Proteins in the culture supernatant of unstimulated human MEG-01 megakaryoblastic cells (rows 1–469 of 2345)

MEG-01 is a human megakaryoblastic cell line derived from chronic myeloid leukaemia in blast crisis, and it is used as a model of platelet-producing megakaryocytes. The cells were left unstimulated, and the cell-free supernatant was collected for proteomic analysis. This material served as the megakaryocyte counterpart to platelet releasates in a study of how platelets influence inflammasome activation.

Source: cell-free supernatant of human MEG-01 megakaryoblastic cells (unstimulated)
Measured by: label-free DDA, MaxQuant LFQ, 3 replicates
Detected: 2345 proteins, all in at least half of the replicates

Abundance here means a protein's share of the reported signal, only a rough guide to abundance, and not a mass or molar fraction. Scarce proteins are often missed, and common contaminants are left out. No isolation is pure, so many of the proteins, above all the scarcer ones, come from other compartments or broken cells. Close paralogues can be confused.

| Gene | Share (ppm) | Annotated in |
| --- | --- | --- |
| ACTG1 | 25000 | cytoplasm and cytoskeleton |
| HSP90AB1 | 19000 | cytoplasm and melanosome |
| HSPA8 | 16000 | cytoplasm and melanosome |
| EEF1A1 | 15000 | cytoplasm and nucleus |
| ENO1 | 15000 | cytoplasm and cell membrane |
| ACTN4 | 13000 | nucleus and cytoplasm |
| GAPDH | 13000 | cytoplasm and cytosol |
| VIM | 11000 | cytoplasm and cytoskeleton |
| MSN | 11000 | cell membrane and cytoplasm |
| TUBA1B | 10000 | cytoplasm and cytoskeleton |
| ALDOA | 9700 | cytoplasm and myofibril |
| PKM | 9600 | cytoplasm and nucleus |
| PGK1 | 9200 | cytoplasm and cytosol |
| NCL | 9200 | nucleus and nucleolus |
| LDHB | 9100 | cytoplasm and mitochondrion |
| YWHAZ | 9100 | cytoplasm and melanosome |
| EEF2 | 8800 | cytoplasm and nucleus |
| CFL1 | 8700 | nucleus and cytoplasm |
| TPI1 | 8400 | cytoplasm |
| HNRNPA2B1 | 8400 | nucleus and nucleoplasm |
| FASN | 7700 | cytoplasm and melanosome |
| PFN1 | 7300 | cytoplasm and cytoskeleton |
| TUBB4B | 7100 | cytoplasm and cytoskeleton |
| FLNA | 6900 | cytoplasm and cell cortex |
| HSP90AA1 | 6200 | nucleus and cytoplasm |
| PRDX1 | 6100 | cytoplasm and melanosome |
| TLN1 | 5900 | cell projection and ruffle membrane |
| PPIA | 5700 | cytoplasm and secreted |
| MAP2K1 | 5300 | cytoplasm and cytoskeleton |
| HNRNPA1 | 5300 | nucleus and cytoplasm |
| NME2 | 5300 | cytoplasm and cell projection |
| NPM1 | 5300 | nucleus and nucleolus |
| HSPA1B/HSPA1A | 5200 | cytoplasm and cytoskeleton |
| PLEC | 5100 | cytoplasm and cytoskeleton |
| A0A0A0MPA0 | 4700 |  |
| HIST1H4A | 4600 | nucleus and chromosome |
| DKFZp686J1372 | 4600 |  |
| TAGLN2 | 4200 |  |
| EEF1G | 4100 |  |
| CA1 | 4000 | cytoplasm |
| STIP1 | 3900 | cytoplasm and nucleus |
| CLIC1 | 3900 | nucleus and cytoplasm |
| GPI | 3800 | cytoplasm and secreted |
| EIF4A1 | 3800 | cytoplasm and perinuclear region |
| HSPA4 | 3800 | cytoplasm |
| MYH9 | 3600 | cytoplasm and cytoskeleton |
| PRKDC | 3500 | nucleus and nucleolus |
| SERBP1 | 3500 | cytoplasm and nucleus |
| TKT | 3400 |  |
| FABP5 | 3300 | cytoplasm and nucleus |
| HNRNPC | 3300 | nucleus |
| SOD1 | 3200 | cytoplasm and nucleus |
| LDHA | 3200 | cytoplasm |
| TALDO1 | 3200 | nucleus and cytoplasm |
| TRIM28 | 3200 | nucleus |
| HNRNPK | 3200 | cytoplasm and nucleus |
| HMGB1 | 3100 | nucleus and chromosome |
| S100A6 | 3000 | nucleus and cytoplasm |
| SFPQ | 2900 | nucleus and cytoplasm |
| H2BC12 | 2900 | nucleus and chromosome |
| VCP | 2900 | cytoplasm and cytosol |
| HSPD1 | 2800 | mitochondrion |
| KPNB1 | 2700 | cytoplasm and nucleus |
| RAN | 2700 | nucleus and cytoplasm |
| CLTC | 2700 | cytoplasmic vesicle membrane and membrane |
| CALM | 2700 | cytoplasm and cytoskeleton |
| EIF5A | 2700 | cytoplasm and nucleus |
| CAP1 | 2600 | cell membrane |
| PTMA | 2600 | nucleus |
| LCP1 | 2600 | cytoplasm and cytoskeleton |
| CALR | 2600 | endoplasmic reticulum and cytoplasm |
| CCT8 | 2500 | cytoplasm and cytoskeleton |
| SND1 | 2500 | cytoplasm and nucleus |
| SH3BGRL3 | 2500 | cytoplasm and cytosol |
| SET/SETSIP | 2500 | cytoplasm and cytosol |
| PRDX6 | 2400 | cytoplasm and lysosome |
| HSPA9 | 2400 | mitochondrion and nucleus |
| STAM | 2300 | cytoplasm and early endosome membrane |
| WARS1 | 2300 | cytoplasm |
| WDR1 | 2300 | cytoplasm and cytoskeleton |
| PA2G4 | 2300 | cytoplasm and nucleus |
| RPS3 | 2200 | cytoplasm and nucleus |
| YWHAG | 2200 | cytoplasm and cytosol |
| ACLY | 2100 | cytoplasm and cytosol |
| PGD | 2100 | cytoplasm |
| GART | 2000 |  |
| H1-2 | 2000 | nucleus and chromosome |
| EEF1D | 2000 | nucleus |
| TXN | 2000 | nucleus and cytoplasm |
| HSPA5 | 2000 | endoplasmic reticulum and melanosome |
| UBA1 | 2000 | cytoplasm and mitochondrion |
| NASP | 2000 | cytoplasm and nucleus |
| RPL5 | 2000 | cytoplasm and nucleus |
| FKBP4 | 2000 | cytoplasm and cytosol |
| HNRNPH1 | 1900 | nucleus and nucleoplasm |
| U2SURP | 1900 | nucleus |
| TPM4 | 1900 | cytoplasm and cytoskeleton |
| LGALS1 | 1900 | secreted and extracellular space |
| HNRNPM | 1900 | nucleus and nucleolus |
| RPS3A | 1900 | cytoplasm and nucleus |
| P4HB | 1900 | endoplasmic reticulum and melanosome |
| HMGB2 | 1900 | nucleus and chromosome |
| PRMT1 | 1900 | nucleus and nucleoplasm |
| AHNAK | 1800 | nucleus |
| TCP1 | 1800 | cytoplasm and cytosol |
| ILF3 | 1800 | nucleus and nucleolus |
| PDIA3 | 1800 | endoplasmic reticulum and melanosome |
| AHCY | 1800 | cytoplasm and melanosome |
| PARK7 | 1800 | cell membrane and cytoplasm |
| RPS4X | 1800 | cytoplasm and nucleus |
| SYNCRIP | 1700 | cytoplasm and microsome |
| ANXA1 | 1700 | nucleus and cytoplasm |
| ARHGDIA | 1700 | cytoplasm |
| DIAPH1 | 1700 | cell membrane and cell projection |
| CCT3 | 1700 | cytoplasm |
| SSB | 1700 | nucleus |
| H3-3A/H3-5 | 1600 | nucleus and chromosome |
| ASL | 1600 |  |
| XRCC6 | 1600 | nucleus and chromosome |
| TIMP1 | 1600 | secreted |
| ALDH1A1 | 1600 | cytoplasm and cytosol |
| ANP32A | 1600 | nucleus and cytoplasm |
| VCL | 1600 | cell membrane and cell junction |
| F1MLW8 | 1600 |  |
| YWHAE | 1500 | nucleus and cytoplasm |
| TUBB5 | 1500 | cytoplasm and cytoskeleton |
| APOE | 1500 | secreted and extracellular space |
| LMNA | 1500 | nucleus and nucleoplasm |
| RACK1 | 1500 | cell membrane and cytoplasm |
| PABPC1/PABPC3 | 1500 | cytoplasm and stress granule |
| GDI2 | 1500 | cytoplasm and membrane |
| RPS27A | 1400 | cytoplasm and nucleus |
| DYNC1H1 | 1400 | cytoplasm and cytoskeleton |
| CCT5 | 1400 | cytoplasm and cytoskeleton |
| HNRNPD | 1400 | nucleus and cytoplasm |
| ACTN1 | 1400 | cytoplasm and cytoskeleton |
| SLC25A6/SLC25A4 | 1400 | mitochondrion and membrane |
| YBX1 | 1400 | cytoplasm and nucleus |
| CCT6A | 1400 | cytoplasm |
| CCT4 | 1300 | cytoplasm and melanosome |
| DDX39B | 1300 | nucleus and cytoplasm |
| PARP1 | 1300 | chromosome and nucleus |
| RPL3 | 1300 | nucleus and nucleolus |
| DDB1 | 1300 | cytoplasm and nucleus |
| CCT2 | 1300 | cytoplasm |
| KHSRP | 1300 | nucleus and cytoplasm |
| ATIC | 1300 | cytoplasm and cytosol |
| SUMO2 | 1300 | nucleus and pml body |
| HINT1 | 1300 | cytoplasm and nucleus |
| FERMT3 | 1300 | cell projection and podosome |
| RCC2 | 1300 | nucleus and nucleolus |
| PNP | 1300 | cytoplasm |
| FSCN1 | 1300 | cytoplasm and cytosol |
| PSME1 | 1300 |  |
| HSPH1 | 1300 | cytoplasm |
| MDH2 | 1300 | mitochondrion |
| ELAVL1 | 1200 | cytoplasm and nucleus |
| HDGF | 1200 | nucleus and cytoplasm |
| SUPT16H | 1200 | nucleus and chromosome |
| TPT1 | 1200 | cytoplasm |
| RPLP0 | 1200 | nucleus and cytoplasm |
| MCM6 | 1200 | nucleus and chromosome |
| RNH1 | 1200 | cytoplasm and nucleus |
| MTHFD1 | 1200 | cytoplasm |
| IQGAP1 | 1200 | cell membrane and nucleus |
| CCT7 | 1200 | cytoplasm |
| RPS18 | 1200 | cytoplasm |
| ERH | 1200 | nucleus |
| AARS1 | 1200 | cytoplasm and nucleus |
| GARS1 | 1200 | cytoplasm and cell projection |
| CA2 | 1200 | cytoplasm and cell membrane |
| RPL4 | 1200 | cytoplasm |
| XRCC5 | 1100 | nucleus and nucleolus |
| COTL1 | 1100 | cytoplasm and cytoskeleton |
| UBA2 | 1100 | cytoplasm and nucleus |
| RPSA | 1100 | cell membrane and cytoplasm |
| DHX9 | 1100 | nucleus and nucleoplasm |
| RPL10A | 1100 | cytoplasm |
| YWHAB | 1100 | cytoplasm and melanosome |
| SPTBN2 | 1100 | cytoplasm and cytoskeleton |
| RPS11 | 1100 | cytoplasm and nucleus |
| TFRC | 1100 | cell membrane and melanosome |
| VASP | 1100 | cytoplasm and cytoskeleton |
| HNRNPAB | 1100 | nucleus and cytoplasm |
| MAT2A | 1100 |  |
| DDX5 | 1100 | nucleus and nucleolus |
| STMN1 | 1100 | cytoplasm and cytoskeleton |
| NPEPPS | 1100 | cytoplasm and cytosol |
| NUDC | 1100 | cytoplasm and cytoskeleton |
| PSMD11 | 1100 | nucleus and cytoplasm |
| BLVRB | 1100 | cytoplasm |
| CSE1L | 1100 | cytoplasm and nucleus |
| PTGES3 | 1100 | cytoplasm |
| YARS1 | 1000 | cytoplasm and nucleus |
| PPP2R1A | 1000 | cytoplasm and nucleus |
| PGAM1 | 1000 |  |
| RAC1 | 1000 | cell membrane and melanosome |
| HMGN2 | 1000 | nucleus and cytoplasm |
| RPLP2 | 1000 |  |
| RPL23A | 1000 | cytoplasm and nucleus |
| PTBP1 | 1000 | nucleus |
| RPL12 | 1000 | cytoplasm |
| EIF3A | 1000 | cytoplasm |
| RPS12 | 1000 | nucleus and nucleolus |
| ILF2 | 1000 | nucleus and nucleolus |
| ARHGDIB | 1000 | cytoplasm and cytosol |
| RPL7A | 1000 | cytoplasm |
| TARS1 | 1000 | cytoplasm |
| MDH1 | 990 | cytoplasm and cytosol |
| MCM4 | 990 | nucleus and chromosome |
| TMSB4 | 990 | cytoplasm and cytoskeleton |
| HNRNPL | 990 | nucleus and nucleoplasm |
| PEBP1 | 980 | cytoplasm |
| RPS25 | 980 | cytoplasm |
| CDC37 | 970 | cytoplasm |
| IMPDH2 | 960 | cytoplasm and nucleus |
| EEF1B2 | 940 |  |
| FST | 930 | secreted and nucleus |
| SAE1 | 930 | nucleus |
| NONO | 920 | nucleus and nucleolus |
| KARS1 | 920 | cytoplasm and cytosol |
| TBCA | 910 | cytoplasm and cytoskeleton |
| EPRS1 | 910 | cytoplasm and cytosol |
| NARS1 | 890 | cytoplasm |
| HMBS | 880 | cytoplasm and cytosol |
| RBBP7 | 880 | nucleus |
| RHOA | 880 | cell membrane and cytoplasm |
| APEX1 | 880 | nucleus and nucleolus |
| SF3B3 | 870 | nucleus |
| EIF2S3/EIF2S3B | 870 | cytoplasm and cytosol |
| MCM3 | 870 | nucleus and chromosome |
| GMPS | 860 | cytoplasm and cytosol |
| PAICS | 860 |  |
| NUCB1 | 860 | Golgi and cytoplasm |
| PSMA1 | 860 | cytoplasm and nucleus |
| PCBP1 | 860 | nucleus and cytoplasm |
| BANF1 | 860 | nucleus and chromosome |
| RBMX | 850 | nucleus |
| PCNA | 850 | nucleus |
| TGM2 | 850 | cytoplasm and cytosol |
| PHGDH | 850 |  |
| RPL18A | 840 | cytoplasm |
| YWHAQ | 840 | cytoplasm |
| ANP32B | 830 | nucleus and cytoplasm |
| GANAB | 830 | endoplasmic reticulum and Golgi |
| HSP90B1 | 830 | endoplasmic reticulum and sarcoplasmic reticulum lumen |
| FN1 | 820 | secreted and extracellular space |
| FKBP1A | 820 | cytoplasm and cytosol |
| RPS14 | 820 | cytoplasm and nucleus |
| HNRNPU | 820 | nucleus and chromosome |
| CALB1 | 810 |  |
| CACYBP | 810 | nucleus and cytoplasm |
| RPL13 | 810 | cytoplasm |
| S100A4 | 800 | secreted and nucleus |
| ARPC2 | 800 | cytoplasm and cytoskeleton |
| IPO5 | 790 | cytoplasm and nucleus |
| SARS1 | 790 | cytoplasm and nucleus |
| RPL8 | 790 | cytoplasm |
| ZC3H15 | 790 | cytoplasm and nucleus |
| RPS9 | 790 | cytoplasm and nucleus |
| PSMD2 | 780 |  |
| PPIB | 780 | virion and endoplasmic reticulum |
| EZR | 780 | apical cell membrane and cell projection |
| ACTR3 | 780 | cytoplasm and cytoskeleton |
| RPS8 | 780 | cytoplasm and membrane |
| RPL17 | 780 | cytoplasm |
| EIF4A3 | 780 | nucleus and cytoplasm |
| THBS1 | 760 | secreted and cell surface |
| TPR | 760 | nucleus and nuclear pore complex |
| MAP4 | 760 | cytoplasm and cytoskeleton |
| RPS16 | 750 | cytoplasm and nucleus |
| ACTC1/ACTA1/ACTA2/… | 750 | cytoplasm and cytoskeleton |
| CNBP | 750 | nucleus and cytoplasm |
| RPL15 | 750 | cytoplasm |
| UBE2N | 750 |  |
| GSR | 750 | mitochondrion and cytoplasm |
| RPS19 | 740 | cytoplasm and nucleus |
| APP | 740 | cell membrane and membrane |
| RANBP1 | 730 |  |
| PREP | 730 | cytoplasm |
| PSMA3 | 720 | cytoplasm and nucleus |
| RPL26 | 720 | cytoplasm |
| CYRIB | 710 | membrane and mitochondrion |
| PFAS | 710 | cytoplasm |
| PRPF19 | 710 | nucleus and nucleoplasm |
| GLO1 | 710 |  |
| DSP | 700 | cell junction and desmosome |
| PUF60 | 690 | nucleus |
| SFN | 690 | cytoplasm and nucleus |
| ASMTL | 690 |  |
| SRSF1 | 690 | cytoplasm and nucleus |
| MCM2 | 680 | nucleus and chromosome |
| MCM5 | 680 | nucleus and chromosome |
| CAD | 680 | cytoplasm and nucleus |
| RAB11B/RAB11A | 680 | recycling endosome membrane and cytoplasmic vesicle |
| CBX3 | 680 | nucleus |
| DARS1 | 680 | cytoplasm and cytosol |
| RUVBL1 | 680 | nucleus and nucleoplasm |
| GSTM3 | 670 | cytoplasm |
| NAMPT | 670 | nucleus and cytoplasm |
| HNRNPA3 | 670 | nucleus |
| DPP3 | 670 | cytoplasm and cytosol |
| VARS1 | 660 |  |
| PSMB5 | 660 | cytoplasm and nucleus |
| CLCA1 | 660 | secreted and extracellular space |
| EIF2S1 | 660 | cytoplasm and stress granule |
| FUBP1 | 660 | nucleus |
| ANXA2/ANXA2P2 | 660 | secreted and extracellular space |
| PCMT1 | 660 | cytoplasm and cytosol |
| A0A1W2PNV4 | 650 |  |
| PRKCSH | 650 | endoplasmic reticulum |
| RPL7 | 650 | cytoplasm |
| USP14 | 650 | cytoplasm and cell membrane |
| CTH | 650 | cytoplasm |
| CLU | 650 | secreted and cytoplasm |
| CAND1 | 650 | cytoplasm and nucleus |
| IARS1 | 640 | cytoplasm and cytosol |
| PPP1CA | 640 | cytoplasm and nucleus |
| PSMA7 | 640 | cytoplasm and nucleus |
| PSME2 | 640 |  |
| PSMA6 | 640 | cytoplasm and nucleus |
| ANK1 | 640 | cytoplasm and cytoskeleton |
| B2M | 640 | secreted and cell surface |
| RPL27 | 640 | cytoplasm and cytosol |
| RPS5 | 630 | cytoplasm and nucleus |
| SNRNP200 | 630 | nucleus |
| EIF3J | 630 | cytoplasm |
| PSMA5 | 630 | cytoplasm and nucleus |
| RPL11 | 620 | nucleus and nucleolus |
| GSPT1 | 620 |  |
| CAT | 610 | peroxisome |
| LASP1 | 610 | cytoplasm and cell cortex |
| MOB4 | 610 | cytoplasm and perinuclear region |
| HNRNPUL2 | 610 | nucleus |
| RPS20 | 610 | cytoplasm |
| CKB | 600 | cytoplasm and cytosol |
| PCBP2 | 600 | nucleus and cytoplasm |
| RARS1 | 600 | cytoplasm and cytosol |
| RPS6 | 590 | cytoplasm and nucleus |
| SRSF2 | 590 | nucleus and nucleoplasm |
| UROD | 590 | cytoplasm and cytosol |
| DUT | 590 | nucleus and mitochondrion |
| PDCD6IP | 590 | cytoplasm and cytosol |
| PSMB6 | 580 | cytoplasm and nucleus |
| EIF5 | 580 | cytoplasm |
| SSRP1 | 580 | nucleus and nucleolus |
| EIF5B | 580 | cytoplasm |
| RPS2 | 580 | cytoplasm and nucleus |
| LARS1 | 580 | cytoplasm |
| LTA4H | 570 | cytoplasm |
| HPGD | 570 | cytoplasm |
| ST13/ST13P5/ST13P4 | 570 | cytoplasm |
| AHSA1 | 570 | cytoplasm and cytosol |
| MAPRE1 | 570 | cytoplasm and cytoskeleton |
| RUVBL2 | 570 | nucleus and nucleoplasm |
| SF3A1 | 570 | nucleus |
| CAPN1 | 570 | cytoplasm and cell membrane |
| AP2B1 | 570 | cell membrane and membrane |
| RPS10 | 570 |  |
| RPL10 | 560 |  |
| DDX3X | 560 | cell membrane and nucleus |
| GRWD1 | 560 | nucleus and nucleolus |
| SF3B2 | 560 | nucleus |
| MYH10 | 560 | cell projection and lamellipodium |
| PDCD5 | 560 |  |
| RPL6 | 560 | cytoplasm and cytosol |
| KIT | 550 | cell membrane and cytoplasm |
| HARS1 | 550 | cytoplasm |
| SNRPD2 | 550 | cytoplasm and cytosol |
| CAPZA1 | 550 | cytoplasm and cytoskeleton |
| LMNB1 | 540 | nucleus |
| STRAP | 540 | cytoplasm and nucleus |
| THRAP3 | 540 | nucleus and nucleoplasm |
| ADH5 | 540 | cytoplasm |
| RPL22 | 540 | cytoplasm |
| AK2 | 540 | mitochondrion |
| RPS7 | 540 | cytoplasm and cytoskeleton |
| ASNS | 540 |  |
| XPO1 | 530 | cytoplasm and nucleus |
| EIF4A2 | 530 |  |
| MARS1 | 530 | cytoplasm and cytosol |
| NUMA1 | 530 | nucleus and nucleoplasm |
| EIF4G1 | 530 | cytoplasm and nucleus |
| NIBAN2 | 530 | cytoplasm and cytosol |
| TTLL12 | 530 | cytoplasm and midbody |
| RPL30 | 530 | cytoplasm |
| DDX1 | 520 | nucleus and cytoplasm |
| FUS | 520 | nucleus |
| AP2A1 | 520 | cell membrane and membrane |
| GLOD4 | 520 |  |
| SERPINB1 | 510 | secreted and cytoplasm |
| EIF3I | 510 | cytoplasm |
| EDF1 | 510 | cytoplasm and nucleus |
| HNRNPA0 | 500 | nucleus |
| CNDP2 | 500 | cytoplasm |
| PRPF8 | 500 | nucleus |
| ETF1 | 500 | cytoplasm |
| GSTO1 | 500 | cytoplasm and cytosol |
| PSMD1 | 490 |  |
| PPP2CA | 490 | cytoplasm and nucleus |
| ATP5F1B | 490 | mitochondrion |
| XPO7 | 490 | cytoplasm and nucleus |
| UCHL1 | 490 | cytoplasm and endoplasmic reticulum |
| PAK2 | 490 | cytoplasm and nucleus |
| RBBP4 | 490 | nucleus and chromosome |
| USP5 | 490 | cytoplasm and stress granule |
| UBE2V1 | 490 | nucleus |
| STAT1 | 490 | cytoplasm and nucleus |
| ARPC4 | 490 | cytoplasm and cytoskeleton |
| ACTR2 | 490 | cytoplasm and cytoskeleton |
| PSAT1 | 480 |  |
| CORO1C | 480 | cell membrane and cell projection |
| CSDE1 | 480 | cytoplasm and stress granule |
| PSMB1 | 480 | cytoplasm and nucleus |
| KTN1 | 480 | endoplasmic reticulum |
| PSMC5 | 480 | cytoplasm and nucleus |
| RPS23 | 480 | cytoplasm and cytosol |
| LAP3 | 470 | cytoplasm |
| OLA1 | 470 | cytoplasm and nucleus |
| TAF15 | 470 | nucleus and cytoplasm |
| CCAR2 | 470 | nucleus and cytoplasm |
| CTPS1 | 460 | cytoplasm and cytosol |
| CBS | 460 | cytoplasm and nucleus |
| EIF3B | 460 | cytoplasm and stress granule |
| NAPRT | 460 | cytoplasm and cytosol |
| SRSF4 | 460 | nucleus |
| GEMIN5 | 460 | nucleus and nucleoplasm |
| PDIA4 | 460 | endoplasmic reticulum and melanosome |
| PPA1 | 460 | cytoplasm |
| BZW2 | 450 | cytoplasm |
| MCM7 | 450 | nucleus and chromosome |
| UBE2L3 | 450 | nucleus and cytoplasm |
| SRSF7 | 450 | nucleus and cytoplasm |
| SF3B1 | 450 | nucleus |
| THOP1 | 450 | cytoplasm |
| ESD | 440 | cytoplasm and cytoplasmic vesicle |
| OTUB1 | 440 | cytoplasm |
| CBR1 | 440 | cytoplasm |
| SNRPD3 | 440 | cytoplasm and cytosol |
| AKR1A1 | 440 | cytoplasm and cytosol |
| CRYZ | 440 | cytoplasm |
| IDH1 | 440 | cytoplasm and cytosol |
| PRMT5 | 430 | cytoplasm and nucleus |
| CDC42 | 430 | cell membrane and midbody |
| RBM8A | 430 | nucleus and cytoplasm |
| DDT/DDTL | 430 | cytoplasm |
| PYGL | 430 | cytoplasm and cytosol |
| PFKP | 430 | cytoplasm |
| PEPD | 430 |  |
| BOLA2 | 430 | cytoplasm and nucleus |
| GFPT1 | 430 |  |
| S100A11 | 430 | cytoplasm and nucleus |
| POSTN | 430 | Golgi and secreted |
| RTCB | 430 | nucleus and cytoplasm |
| RPS21 | 430 | cytoplasm and cytosol |
| SEPTIN2 | 430 | cytoplasm and cytoskeleton |
| PSMD13 | 420 |  |
| RPS26/RPS26P11 | 420 | cytoplasm and cytosol |
| EIF2S2 | 420 | cytoplasm and cytosol |
| RPS28 | 420 | cytoplasm and cytosol |
| SNRPN/SNRPB | 420 | nucleus |
| GCN1 | 420 | cytoplasm |
| G3N0V0 | 410 |  |
| EFTUD2 | 410 | nucleus |
| VAPA | 410 | endoplasmic reticulum and cell membrane |
| TXNL1 | 410 | cytoplasm and nucleus |
| EIF3L | 410 | cytoplasm |
| TCEA1 | 410 | nucleus |
| U2AF2 | 410 | nucleus |

The supernatant is dominated by abundant cytoplasmic proteins: actin, heat shock proteins, translation elongation factors, glycolytic enzymes such as enolase, GAPDH and aldolase, and nuclear proteins like nucleolin and hnRNPs. This pattern suggests that much of the content comes from cell leakage, dead cells or extracellular vesicles rather than from classical secretion alone. The three replicates are repeat cultures of a single cell line, not samples from different individuals.